# hypothetical protein PhtrCp007 (chloroplast) (YP_874364.1), Phaeodactylum tricornutum

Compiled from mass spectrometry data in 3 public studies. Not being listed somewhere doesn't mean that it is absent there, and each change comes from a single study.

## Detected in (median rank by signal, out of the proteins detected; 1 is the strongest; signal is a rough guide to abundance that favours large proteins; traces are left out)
• cultured cells; no. 830 of 3800 (3 studies, 230 to 1500)
• cultured cells (Phaeodactylum tricornutum with Rhodophyticola sp.); no. 1200 of 4600 (1 study)
• cultured cells (Phaeodactylum tricornutum with Marinobacter sp.); no. 1300 of 4300 (1 study)

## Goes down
• nitrogen starvation (no nitrate) vs nitrogen-rich medium, 7 days [cultured Phaeodactylum tricornutum cells]: 7.5-fold (n=3)